Drosophila melanogaster Marc (FI02892p)

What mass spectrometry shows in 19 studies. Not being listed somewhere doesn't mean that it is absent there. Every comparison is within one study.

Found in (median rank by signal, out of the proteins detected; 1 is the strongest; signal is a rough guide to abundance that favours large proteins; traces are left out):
prepupa — no. 1200 of 6900 (1 study)
larva — no. 1200 of 5100 (2 studies, 1100 to 1400)
S2R+ cells — no. 1100 of 4200 (1 study)
whole body — no. 1200 of 4300 (2 studies, 1000 to 1300)
flight muscle — no. 940 of 2200 (1 study)
head — no. 1500 of 5300 (3 studies, 920 to 1700)
midgut — no. 1300 of 2400 (1 study)
female reproductive tract — no. 1100 of 1700 (1 study)
testis — no. 2800 of 5700 (1 study)

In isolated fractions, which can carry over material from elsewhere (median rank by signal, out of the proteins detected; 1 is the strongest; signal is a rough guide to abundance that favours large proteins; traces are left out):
L2-4 cells, membranes — no. 330 of 3900 (1 study)
L2-4 cells, final pellet — no. 300 of 3300 (1 study)
Kc167 cells, nucleus — no. 350 of 3600 (1 study)
L2-4 cells, soluble nuclear extract — no. 470 of 3800 (1 study)
L2-4 cells, cytoplasm — no. 460 of 3300 (1 study)
S2 cells, lipid droplets — no. 540 of 4100 (1 study)
L2-4 cells, chromatin — no. 550 of 3400 (1 study)

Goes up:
POLγ exonuclease-deficient mtDNA mutator vs tamas wild-type control [fat body of third instar Drosophila melanogaster larvae]: 2.3x (n=4)
P. entomophila infection (6 h) vs uninfected [dissected guts of adult male Drosophila melanogaster]: 1.6x (n=5)
P. entomophila infection (16 h) vs uninfected [dissected guts of adult male Drosophila melanogaster]: 1.8x (n=5)
P. entomophila infection (16 h) vs uninfected [dissected guts of adult female Drosophila melanogaster]: 3.8x (n=5)
POLγ exonuclease-deficient mtDNA mutator vs tamas wild-type control [whole third instar Drosophila melanogaster larvae]: 1.8x (n=4)

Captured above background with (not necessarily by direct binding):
cytosolic V5-TurboID vs lacZ without TurboID [NeutrAvidin pull-downs of biotinylated proteins from fat body of Drosophila melanogaster larvae 6 h after wing imaginal disc ablation]: 14x (n=3)
cytosolic V5-TurboID vs lacZ without TurboID [NeutrAvidin pull-downs of biotinylated proteins from fat body of Drosophila melanogaster larvae 0 h after wing imaginal disc ablation]: 5x (n=3)
cytosolic V5-TurboID vs lacZ without TurboID [NeutrAvidin pull-downs of biotinylated proteins from fat body of non-ablated Drosophila melanogaster larvae, sampled at the 0 h time point]: quantified only in cytosolic V5-TurboID (n=3)
Zuc IP vs OreR control IP [immunoprecipitates from DTME-crosslinked ovaries of Drosophila melanogaster]: 6.1x (n=3)
detour:GFP pull-down vs GFP alone [anti-GFP pull-downs from Drosophila S2 cells vs anti-GFP pull-downs from Drosophila S2 cells expressing GFP]: 7.1x (n=3)

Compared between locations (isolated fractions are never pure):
jump muscle vs flight muscle [Drosophila melanogaster]: 2.3x lower (n=2)